## STX7 (Syntaxin-7), Equus caballus

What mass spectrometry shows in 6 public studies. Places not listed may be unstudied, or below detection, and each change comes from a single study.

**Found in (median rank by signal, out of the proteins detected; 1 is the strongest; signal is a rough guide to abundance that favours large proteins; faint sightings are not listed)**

  superficial digital flexor tendon: #630 of 4600 (1 study)
  deep digital flexor tendon: #650 of 3900 (1 study)
  common digital extensor tendon: #660 of 3800 (1 study)
  myofibroblasts: #850 of 3200 (1 study)
  left ventricle: #1400 of 4500 (1 study)
  articular cartilage: #1200 of 3000 (1 study)
  right ventricle: #1500 of 4600 (1 study)
  right atrium: #1600 of 4800 (1 study)
  left atrium: #1500 of 3500 (2 studies, 1400 to 1500)
  endometrium: #1200 of 2000 (1 study)